# Deubiquitinase active-site labelling in human MCF-7 cell lysate after compound 25 (100 µM)

Lysates of the human breast cancer line MCF-7 were pre-incubated with compound 25, a cysteine-reactive small molecule, or with solvent alone. They were then exposed to HA-tagged ubiquitin-propargylamide, an activity-based probe that covalently tags the catalytic cysteine of active deubiquitinases (DUBs), and probe-bound DUBs were pulled down with anti-HA beads. A DUB whose active site is already occupied by the compound cannot take up the probe, so it is recovered less.

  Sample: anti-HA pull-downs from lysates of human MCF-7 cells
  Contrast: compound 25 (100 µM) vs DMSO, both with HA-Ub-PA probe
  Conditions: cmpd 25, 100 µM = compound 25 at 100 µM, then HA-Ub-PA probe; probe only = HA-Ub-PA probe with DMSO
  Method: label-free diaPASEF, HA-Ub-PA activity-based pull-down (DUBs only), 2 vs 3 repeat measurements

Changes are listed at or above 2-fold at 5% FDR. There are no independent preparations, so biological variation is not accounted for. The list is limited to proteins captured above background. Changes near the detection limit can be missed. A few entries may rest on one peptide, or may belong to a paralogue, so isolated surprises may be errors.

Of 49 proteins compared, none was higher and 1 lower in “cmpd 25, 100 µM” than in “probe only”.

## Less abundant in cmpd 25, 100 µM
gene	fold
USP5	3.6x

USP5 showed reduced probe labelling, which fits compound 25 acting as a covalent USP5 inhibitor. The readout reflects how much of each enzyme is free to react with the probe in lysate, not its protein level or activity in intact cells. The replicates are technical repeats, not independent biological samples.